Thalassolituus oleivorans MIL-1 grown on n-tetradecane versus Tween 80

Thalassolituus oleivorans MIL-1 is a marine bacterium that grows almost only on aliphatic hydrocarbons. Cultures in ONR7a artificial seawater medium were given either n-tetradecane, a 14-carbon alkane, or Tween 80 as sole carbon source and harvested after 4 days at 16 °C. Tween 80, an oleic acid ester, serves as the non-hydrocarbon control. On it the cells obtain a ready-made fatty acid rather than having to oxidise an alkane first.

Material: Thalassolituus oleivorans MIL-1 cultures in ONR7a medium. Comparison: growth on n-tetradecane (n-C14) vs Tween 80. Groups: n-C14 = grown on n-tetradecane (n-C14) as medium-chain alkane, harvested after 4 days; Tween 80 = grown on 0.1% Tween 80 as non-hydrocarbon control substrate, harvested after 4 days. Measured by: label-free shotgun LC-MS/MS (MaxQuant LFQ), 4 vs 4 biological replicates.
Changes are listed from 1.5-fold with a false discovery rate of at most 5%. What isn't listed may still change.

Of 1299 proteins tested, 129 were higher and 119 lower in “n-C14” than in “Tween 80”.

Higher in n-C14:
* thiC Phosphomethylpyrimidine synthase	25×, 4/4 agree, q=4e-07
* TOL_2371 Oxidoreductase FAD/NAD(P)-binding subunit	12×, 4/4 agree, q=3e-06
* TOL_0365 Protein kinase domain-containing protein	12×, 4/4 agree, q=6e-05
* TOL_2760 MotA/TolQ/ExbB proton channel family protein	11×, 4/4 agree, q=5e-08
* TOL_1090 Porin	9.9×, 4/4 agree, q=5e-06
* TOL_2451 Peptidase M48, Ste24p	9.8×, 4/4 agree, q=7e-07
* ftsZ Cell division protein FtsZ	8.3×, 4/4 agree, q=7e-06
* TOL_1476 3-ketoacyl-ACP synthase I	7.6×, 4/4 agree, q=3e-08
* TOL_1647 Malonyl CoA-acyl carrier protein transacylase	6.9×, 4/4 agree, q=4e-07
* TOL_2150 Transcriptional regulator, LysR family protein	6.8×, 4/4 agree, q=2e-07
* TOL_1054 Phospholipid/glycerol acyltransferase domain-containing protein	6.6×, 4/4 agree, q=5e-08
* TOL_1847 Enoyl-[acyl-carrier-protein] reductase	6.4×, 4/4 agree, q=6e-07
* TOL_1462 PepSY-associated TM helix	6.1×, 4/4 agree, q=2e-07
* TOL_0605 Peptidyl-tRNA hydrolase domain protein	6×, 4/4 agree, q=7e-06
* lpxD UDP-3-O-acylglucosamine N-acyltransferase	5.9×, 4/4 agree, q=5e-07
* TOL_0223 Aldehyde dehydrogenase	5.6×, 4/4 agree, q=4e-06
* TOL_1648 FabG gene product	5.5×, 4/4 agree, q=2e-07
* TOL_2508 Probable methyl-accepting chemotaxis protein	5.3×, 4/4 agree, q=3e-07
* TOL_2617 Uncharacterized protein	4.8×, 4/4 agree, q=1e-06
* TOL_1055 Phosphate acetyltransferase	4.4×, 4/4 agree, q=5e-07
* TOL_0646 Ribosomal subunit interface protein	4.2×, 4/4 agree, q=7e-05
* TOL_1105 Putative sodium symporter protein	4.1×, 4/4 agree, q=3e-06
* TOL_1059 Response regulator receiver modulated diguanylate cyclase	3.7×, 3/3 agree, q=0.005
* TOL_0221 Glucose-methanol-choline oxidoreductase	3.7×, 4/4 agree, q=5e-07
* TOL_0997 HDOD domain-containing protein	3.5×, 4/4 agree, q=3e-05
* TOL_3514 Microcystin dependent protein MdpB	3.5×, 4/4 agree, q=0.03
* TOL_2213 Putative sulfotransferase protein	3.5×, 4/4 agree, q=4e-05
* TOL_1990 Beta-ketoacyl synthase, C-terminal domain protein	3.2×, 4/4 agree, q=0.0003
* fabZ 3-hydroxyacyl-[acyl-carrier-protein] dehydratase FabZ	3.1×, 4/4 agree, q=2e-06
* miaB tRNA-2-methylthio-N(6)-dimethylallyladenosine synthase	3.1×, 4/4 agree, q=7e-05
* mnmG tRNA uridine 5-carboxymethylaminomethyl modification enzyme MnmG	3.1×, 4/4 agree, q=0.002
* TOL_0833 TPR repeat-containing protein	3×, 4/4 agree, q=7e-05
* TOL_0222 Twin-arginine translocation pathway signal	2.9×, 4/4 agree, q=3e-05
* TOL_2321 Lipoprotein	2.8×, 2/2 agree, q=0.02
* TOL_1141 Outer membrane lipoprotein-sorting protein	2.8×, 4/4 agree, q=6e-07
* lpxA Acyl-[acyl-carrier-protein]--UDP-N-acetylglucosamine O-acyltransferase	2.8×, 4/4 agree, q=6e-06
* ilvA L-threonine dehydratase	2.8×, 4/4 agree, q=2e-06
* TOL_2519 Fis family two component sigma-54 specific transcriptional regulator	2.7×, 4/4 agree, q=0.04
* TOL_1571 Peptidase M14 domain-containing protein	2.7×, 4/4 agree, q=0.0003
* TOL_3500 GmrSD restriction endonucleases N-terminal domain-containing protein	2.7×, 4/4 agree, q=0.0003
* TOL_3037 Sulfurtransferase	2.6×, 4/4 agree, q=0.0002
* TOL_1795 ATP-binding protease component ClpA	2.5×, 4/4 agree, q=1e-05
* TOL_2616 RND type efflux pump involved in aminoglycoside resistance	2.5×, 4/4 agree, q=7e-06
* dctQM5 TRAP dicarboxylate transporter, inner membrane subunit QM	2.5×, 4/4 agree, q=8e-05
* TOL_2208 Acyl-CoA synthetases (AMP-forming)/AMP-acid ligases II	2.4×, 4/4 agree, q=8e-05
* lpxB Lipid-A-disaccharide synthase	2.4×, 4/4 agree, q=8e-05
* TOL_3175 Pyruvate or oxaloacetate carboxylase decarboxylase subunit	2.4×, 4/4 agree, q=7e-07
* TOL_2205 Glycosyltransferase	2.4×, 4/4 agree, q=0.007
* TOL_3176 2-oxoglutarate carboxylase small subunit	2.3×, 4/4 agree, q=3e-05
* TOL_0709 Flavin-binding family monooxygenase	2.2×, 4/4 agree, q=0.0008
* TOL_0897 Putative lipoprotein	2.2×, 4/4 agree, q=0.004
* TOL_2000 Cytochrome c oxidase, cbb3-type, subunit II	2.1×, 4/4 agree, q=5e-05
* dctP1 TRAP dicarboxylate transporter, periplasmic subunit P	2.1×, 4/4 agree, q=8e-05
* rlmN Dual-specificity RNA methyltransferase RlmN	2.1×, 4/4 agree, q=0.02
* TOL_2002 Cbb3-type cytochrome c oxidase subunit	2.1×, 4/4 agree, q=2e-05
* TOL_3516 Phage tail collar	2.1×, 4/4 agree, q=0.03
* TOL_1833 Sulfite reductase, beta subunit (Hemoprotein)	2.1×, 4/4 agree, q=1e-05
* rimO Ribosomal protein S12 methylthiotransferase RimO	2.1×, 4/4 agree, q=0.01
* TOL_2134 Quinolinate synthase	2×, 4/4 agree, q=0.04
* TOL_0283 Uncharacterized protein	2×, 4/4 agree, q=0.02
* TOL_0372 Type VI secretion-associated protein, ImpA family	2×, 4/4 agree, q=0.0003
* TOL_3499 DUF3696 domain-containing protein	2×, 4/4 agree, q=0.003
* lipA Lipoyl synthase	2×, 4/4 agree, q=0.003
* TOL_2200 Outer membrane efflux protein	2×, 4/4 agree, q=0.0002
* TOL_3329 Uncharacterized protein	2×, 4/4 agree, q=0.03
* leuC 3-isopropylmalate dehydratase large subunit	1.9×, 4/4 agree, q=2e-05
* TOL_1607 TonB C-terminal domain-containing protein	1.9×, 4/4 agree, q=0.005
* TOL_2207 Cell wall biosynthesis glycosyltransferase	1.9×, 4/4 agree, q=0.009
* TOL_1626 DUF4124 domain-containing protein	1.9×, 4/4 agree, q=0.009
* TOL_1163 Abortive phage infection protein C-terminal domain-containing protein	1.9×, 4/4 agree, q=0.001
* TOL_2211 Serine acetyltransferase	1.9×, 4/4 agree, q=0.004
* TOL_0946 Transcriptional Regulator, BadM/Rrf2 family protein	1.8×, 4/4 agree, q=0.0009
* leuD 3-isopropylmalate dehydratase small subunit	1.8×, 4/4 agree, q=0.04
* TOL_0374 Type VI secretion protein, EvpB/family	1.8×, 4/4 agree, q=2e-05
* TOL_3232 VWFA domain-containing protein	1.8×, 4/4 agree, q=0.0003
* recA Protein RecA	1.8×, 4/4 agree, q=0.0008
* TOL_0366 FHA domain-containing protein	1.8×, 4/4 agree, q=0.01
* TOL_2219 Hypothetical ABC-type phosphate/phosphonate transport system, periplasmic component	1.8×, 4/4 agree, q=0.002
* TOL_1396 UPF0176 protein TOL_1396	1.8×, 2/2 agree, q=0.03
* TOL_0950 Uncharacterized protein	1.7×, 4/4 agree, q=0.001
* TOL_3046 GTPase	1.7×, 4/4 agree, q=0.0009
* acsA Acetyl-coenzyme A synthetase	1.7×, 4/4 agree, q=0.0002
* TOL_2194 Glycoside hydrolase family 42 N-terminal domain-containing protein	1.7×, 4/4 agree, q=0.01
* TOL_2259 DUF2066 domain-containing protein	1.7×, 4/4 agree, q=0.005
* ispH 4-hydroxy-3-methylbut-2-enyl diphosphate reductase	1.7×, 4/4 agree, q=0.009
* rimK Probable alpha-L-glutamate ligase	1.7×, 4/4 agree, q=0.007
* ureG Urease accessory protein UreG	1.7×, 4/4 agree, q=0.004
* ilvC Ketol-acid reductoisomerase	1.7×, 4/4 agree, q=3e-05
* TOL_3174 Carbonic anhydrase	1.7×, 4/4 agree, q=0.002
* TOL_2158 histidine kinase	1.7×, 4/4 agree, q=0.03
* TOL_0387 Uncharacterized protein	1.7×, 4/4 agree, q=0.0003
* TOL_2624 Thiol:disulfide interchange protein	1.7×, 4/4 agree, q=0.02
* TOL_3217 Farnesyl-diphosphate synthase	1.7×, 4/4 agree, q=0.001
* secY Protein translocase subunit SecY	1.6×, 4/4 agree, q=0.02
* TOL_0821 ATPase involved in DNA repair	1.6×, 4/4 agree, q=0.04
* TOL_2123 Lipoprotein	1.6×, 4/4 agree, q=0.02
* TOL_2201 Membrane-fusion protein	1.6×, 4/4 agree, q=0.007
* TOL_0193 Uncharacterized protein	1.6×, 4/4 agree, q=0.05
* TOL_0806 Cell division protein ftsA	1.6×, 4/4 agree, q=0.002
* TOL_2195 Nucleoside-diphosphate-sugar pyrophosphorylase	1.6×, 4/4 agree, q=0.03
* TOL_1650 4-amino-4-deoxychorismate lyase	1.6×, 4/4 agree, q=0.04
* TOL_1421 Aldehyde dehydrogenase	1.5×, 4/4 agree, q=0.01
* ispG 4-hydroxy-3-methylbut-2-en-1-yl diphosphate synthase (flavodoxin)	1.5×, 4/4 agree, q=0.001
* TOL_0377 Type VI secretion protein, VC_A0110 family	1.5×, 4/4 agree, q=0.006
* TOL_1644 Large ribosomal RNA subunit accumulation protein YceD	1.5×, 4/4 agree, q=0.04
* TOL_0392 TPS family secretin	1.5×, 4/4 agree, q=0.001

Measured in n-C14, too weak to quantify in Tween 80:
* TOL_2658 Fatty acid desaturase	4/4 replicates
* TOL_2423 Putative Oxidoreductase	4/4 replicates
* TOL_1175 Fatty acid desaturase domain protein	4/4 replicates
* TOL_2659 Oxidoreductase FAD/NAD(P)-binding subunit	4/4 replicates
* TOL_0095 Putative fatty acid desaturase	4/4 replicates
* rpoS RNA polymerase sigma factor RpoS	4/4 replicates
* TOL_0274 Methyl-accepting chemotaxis protein	4/4 replicates
* TOL_3541 Diaminobutyrate--2-oxoglutarate aminotransferase	4/4 replicates
* rhlE ATP-dependent RNA helicase RhlE	4/4 replicates
* TOL_3196 Lipoprotein	4/4 replicates
* TOL_0842 Lipoprotein	4/4 replicates
* TOL_3140 Metal-dependent hydrolase	4/4 replicates
* TOL_3605 Imelysin-like domain-containing protein	4/4 replicates
* TOL_0906 Carboxylesterase	4/4 replicates
* infA Translation initiation factor IF-1	4/4 replicates
* TOL_0428 TNT domain-containing protein	4/4 replicates
* TOL_1600 Tetratricopeptide repeat protein	4/4 replicates
* TOL_0618 DUF2846 domain-containing protein	4/4 replicates
* flgI Flagellar P-ring protein	4/4 replicates
* TOL_0631 Uncharacterized protein	4/4 replicates
* TOL_2517 Flagellar M-ring protein	4/4 replicates
* TOL_3070 Adenylate/guanylate cyclase	4/4 replicates
* TOL_1119 AraC-type DNA-binding protein	4/4 replicates

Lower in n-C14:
* TOL_1521 Adenylosuccinate lyase	43×, 4/4 agree, q=9e-07
* TOL_0877 Enoyl-CoA hydratase	18×, 4/4 agree, q=5e-08
* TOL_2314 Phasin domain-containing protein	16×, 4/4 agree, q=5e-08
* fadL FadL family outer membrane protein	12×, 4/4 agree, q=4e-06
* TOL_1412 NADH:flavin oxidoreductase, Old Yellow Enzyme family protein	11×, 4/4 agree, q=1e-08
* TOL_2609 Acyl-coenzyme A dehydrogenase	8.9×, 4/4 agree, q=1e-08
* TOL_3553 Zinc resistance-associated protein	7.5×, 4/4 agree, q=0.0005
* TOL_2614 Type II secretory pathway, ATPase PulE/Tfp pilus assembly pathway, ATPase PilB	7.1×, 4/4 agree, q=0.0006
* TOL_3274 Aldehyde dehydrogenase	6.9×, 4/4 agree, q=6e-06
* TOL_2419 Enoyl-CoA hydratase	6.9×, 4/4 agree, q=5e-08
* TOL_1693 Aconitate hydratase	6.5×, 4/4 agree, q=0.0002
* TOL_1348 Outer membrane lipoprotein Slp	6.2×, 3/3 agree, q=3e-06
* TOL_1028 secretion protein HlyD family protein	5.5×, 4/4 agree, q=1e-08
* TOL_1949 Glutathione peroxidase	5.5×, 4/4 agree, q=8e-08
* htpX Protease HtpX	4.9×, 4/4 agree, q=0.0007
* TOL_0043 Acyl-CoA dehydrogenase	4.7×, 2/2 agree, q=0.003
* TOL_3014 Carboxyl esterase	4.4×, 4/4 agree, q=4e-05
* TOL_3305 Alcohol dehydrogenase GroES-like domain family	4.2×, 4/4 agree, q=1e-06
* TOL_0987 Oxidoreductase, FAD/FMN-binding superfamily	4.1×, 4/4 agree, q=9e-08
* TOL_2038 Acyl-CoA synthase	4×, 2/2 agree, q=8e-05
* TOL_0957 Acyl-CoA dehydrogenase	4×, 4/4 agree, q=0.0002
* msrA Peptide methionine sulfoxide reductase MsrA	3.9×, 4/4 agree, q=0.005
* TOL_3547 Poly-beta-hydroxyalkanoate depolymerase	3.7×, 4/4 agree, q=3e-05
* TOL_3015 S-(hydroxymethyl)glutathione dehydrogenase	3.5×, 4/4 agree, q=5e-07
* TOL_1551 Aryl-alcohol dehydrogenase-like oxidoreductase	3.4×, 4/4 agree, q=7e-07
* coq7 2-nonaprenyl-3-methyl-6-methoxy-1,4-benzoquinol hydroxylase	3.3×, 4/4 agree, q=8e-06
* TOL_1027 AcrB gene product	3.3×, 4/4 agree, q=1e-05
* nusB N utilization substance protein B homolog	3×, 4/4 agree, q=4e-05
* TOL_2099 Acyl-CoA thioesterase II	3×, 2/2 agree, q=0.0005
* TOL_0047 Short-chain alcohol dehydrogenase-like protein	2.9×, 4/4 agree, q=0.0002
* glnE Glutamate-ammonia-ligase adenylyltransferase	2.9×, 4/4 agree, q=0.004
* TOL_2030 diguanylate cyclase	2.8×, 4/4 agree, q=0.008
* TOL_1125 DUF5610 domain-containing protein	2.7×, 4/4 agree, q=8e-05
* TOL_1169 12-oxophytodienoate reductase	2.7×, 4/4 agree, q=2e-05
* TOL_1207 RND transporter, HAE1/HME family, permease protein	2.6×, 4/4 agree, q=0.001
* bioD ATP-dependent dethiobiotin synthetase BioD	2.6×, 4/4 agree, q=0.002
* msrB Peptide methionine sulfoxide reductase MsrB	2.5×, 3/3 agree, q=0.0002
* tpx Probable thiol peroxidase	2.5×, 4/4 agree, q=0.0002
* TOL_1270 Nitroreductase	2.4×, 4/4 agree, q=7e-05
* rpsR 30S ribosomal protein S18	2.4×, 3/3 agree, q=0.03
* ribH 6,7-dimethyl-8-ribityllumazine synthase	2.4×, 4/4 agree, q=1e-05
* TOL_1208 Multidrug resistance protein	2.2×, 4/4 agree, q=8e-06
* TOL_0587 Conjugal transfer protein TraF	2.2×, 4/4 agree, q=8e-05
* atpC ATP synthase epsilon chain	2.1×, 4/4 agree, q=0.05
* TOL_3143 Riboflavin biosynthesis protein RibD	2.1×, 2/2 agree, q=0.009
* TOL_2112 Bifunctional KHG/KDPG aldolase	2.1×, 4/4 agree, q=0.004
* TOL_2165 Membrane-fusion protein	2.1×, 4/4 agree, q=0.001
* TOL_1356 Uncharacterized protein	2.1×, 4/4 agree, q=0.01
* TOL_0686 CheY-like receiver protein	2.1×, 4/4 agree, q=0.003
* TOL_2668 Glutathione S-transferase	2.1×, 4/4 agree, q=0.002
* pdxH Pyridoxine/pyridoxamine 5-phosphate oxidase	2×, 4/4 agree, q=0.001
* TOL_2890 Thioredoxin	2×, 4/4 agree, q=0.005
* TOL_2332 Glutathione S-transferase-like protein	2×, 4/4 agree, q=0.0005
* TOL_2465 diguanylate cyclase	2×, 3/3 agree, q=0.008
* TOL_3609 2-octaprenyl-6-methoxyphenol hydroxylase	2×, 3/3 agree, q=0.01
* TOL_0558 Lipoprotein	2×, 4/4 agree, q=0.0008
* TOL_1379 Hypothetical membrane protein	1.9×, 4/4 agree, q=0.003
* TOL_3145 3,4-dihydroxy-2-butanone 4-phosphate synthase	1.9×, 4/4 agree, q=8e-05
* sucC Succinyl-CoA ligase	1.9×, 4/4 agree, q=7e-05
* TOL_0712 3-oxoacyl-ACP reductase	1.8×, 4/4 agree, q=0.0005
* TOL_1526 UspA domain-containing protein	1.8×, 4/4 agree, q=0.004
* TOL_2153 Lipoprotein	1.8×, 4/4 agree, q=4e-05
* TOL_0757 DUF924 domain-containing protein	1.8×, 4/4 agree, q=0.009
* ispF 2-C-methyl-D-erythritol 2,4-cyclodiphosphate synthase	1.8×, 4/4 agree, q=0.006
* TOL_0218 Gamma-glutamyltransferase	1.8×, 4/4 agree, q=0.004
* TOL_1615 3-deoxy-7-phosphoheptulonate synthase	1.8×, 4/4 agree, q=3e-05
* TOL_3362 CBS domain-containing protein	1.8×, 4/4 agree, q=0.005
* TOL_0643 Acyl-CoA dehydrogenase	1.8×, 4/4 agree, q=4e-05
* ubiG Ubiquinone biosynthesis O-methyltransferase	1.8×, 4/4 agree, q=0.004
* TOL_2840 FMN oxidoreductase	1.8×, 4/4 agree, q=0.009
* TOL_0992 Ferroxidase	1.7×, 4/4 agree, q=0.001
* tatA Sec-independent protein translocase protein TatA	1.7×, 4/4 agree, q=0.02
* fadA 3-ketoacyl-CoA thiolase	1.7×, 4/4 agree, q=8e-05
* TOL_3641 Regulator of sigma D	1.7×, 4/4 agree, q=0.003
* TOL_2474 Bacterioferritin comigratory protein	1.7×, 4/4 agree, q=0.0002
* TOL_2701 Metallo-beta-lactamase family protein	1.7×, 4/4 agree, q=0.02
* TOL_3150 Periplasmic immunogenic protein	1.7×, 4/4 agree, q=0.0008
* ccmG Periplasmic thioredoxin of cytochrome c-type biogenesis, subunit CcmG	1.7×, 4/4 agree, q=0.01
* TOL_0918 Alginate biosynthesis negative regulator, serine protease AlgY	1.7×, 4/4 agree, q=0.0001
* TOL_1460 Late embryogenesis abundant protein	1.7×, 4/4 agree, q=0.005
* TOL_1118 MutT/NUDIX family protein	1.7×, 3/3 agree, q=0.03
* tatB Sec-independent protein translocase protein TatB	1.7×, 4/4 agree, q=0.04
* TOL_1216 Putative nucleotidyltransferase	1.7×, 4/4 agree, q=0.01
* gshA Glutamate--cysteine ligase	1.7×, 4/4 agree, q=0.002
* TOL_1101 DUF3034 family protein	1.7×, 4/4 agree, q=0.009
* purE N5-carboxyaminoimidazole ribonucleotide mutase	1.7×, 4/4 agree, q=0.001
* TOL_1157 Fatty acid oxidation complex subunit alpha	1.6×, 4/4 agree, q=4e-05
* TOL_0097 Penicillin-binding protein activator LpoB	1.6×, 4/4 agree, q=0.001
* TOL_1577 Alpha/beta hydrolase fold protein	1.6×, 3/3 agree, q=0.004
* TOL_0157 CheY-like receiver protein	1.6×, 4/4 agree, q=0.04
* TOL_0708 Methyl-accepting chemotaxis protein	1.6×, 4/4 agree, q=0.001
* TOL_0560 CPx-type copper ATPase	1.6×, 4/4 agree, q=0.01
* TOL_0266 Bifunctional pyrimidine regulatory protein PyrR uracil phosphoribosyltransferase	1.6×, 4/4 agree, q=0.01
* TOL_2365 Methyl-accepting chemotaxis protein	1.6×, 4/4 agree, q=0.01
* TOL_3625 DNA-binding response regulator CpxR	1.6×, 4/4 agree, q=0.005
* orn Oligoribonuclease	1.6×, 4/4 agree, q=0.006
* TOL_0033 TolC subfamily outer membrane protein	1.6×, 4/4 agree, q=0.0005
* ribA GTP cyclohydrolase-2	1.6×, 4/4 agree, q=0.02
* TOL_3214 Response regulator	1.6×, 4/4 agree, q=0.004
* TOL_3109 Ribonucleases G and E	1.6×, 4/4 agree, q=0.008
* ubiE Ubiquinone/menaquinone biosynthesis C-methyltransferase UbiE	1.6×, 4/4 agree, q=0.002
* TOL_1357 CusB-like beta-barrel domain-containing protein	1.6×, 4/4 agree, q=0.0006
* ectC L-ectoine synthase	1.6×, 4/4 agree, q=0.002
* TOL_3562 Thioredoxin	1.6×, 4/4 agree, q=0.006
* TOL_1361 AcrA/AcrE family protein	1.6×, 4/4 agree, q=0.03
* TOL_0881 Putative ABC-type multidrug transport system,ATPase and permease component	1.6×, 4/4 agree, q=0.002
* TOL_3602 Signal transduction protein	1.6×, 4/4 agree, q=0.02
* cheB Chemotaxis response regulator protein-glutamate methylesterase	1.6×, 4/4 agree, q=0.009
* nfuA Fe/S biogenesis protein NfuA	1.6×, 4/4 agree, q=0.04
* infC Translation initiation factor IF-3	1.6×, 4/4 agree, q=0.007
* TOL_1495 Dihydrolipoyllysine-residue succinyltransferase component of 2-oxoglutarate dehydrogenase complex	1.5×, 4/4 agree, q=0.0002
* TOL_1249 Methyladenine glycosylase	1.5×, 3/3 agree, q=0.009
* TOL_1493 Succinate dehydrogenase, iron-sulfur protein	1.5×, 4/4 agree, q=0.005
* TOL_2049 Peptidyl-prolyl cis-trans isomerase	1.5×, 4/4 agree, q=0.01
* TOL_3219 Flagellar motor protein	1.5×, 4/4 agree, q=0.02
* clpP ATP-dependent Clp protease proteolytic subunit	1.5×, 4/4 agree, q=0.001
* TOL_2766 PKHD-type hydroxylase TOL_2766	1.5×, 4/4 agree, q=0.008

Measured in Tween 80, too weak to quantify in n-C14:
* TOL_0986 SHSP domain-containing protein	4/4 replicates
* TOL_0044 Oxidoreductase, short chain dehydrogenase/reductase family	4/4 replicates

On tetradecane, the fatty acid synthesis machinery rises: malonyl-CoA ACP transacylase, FabG, FabZ, enoyl-ACP reductase and 3-ketoacyl-ACP synthase I. Several fatty acid desaturases were detected only on the alkane, and an aldehyde dehydrogenase is also up. On Tween 80, beta-oxidation enzymes, a FadL family outer membrane protein and proteins of polyhydroxyalkanoate storage are higher, which fits growth on oleate.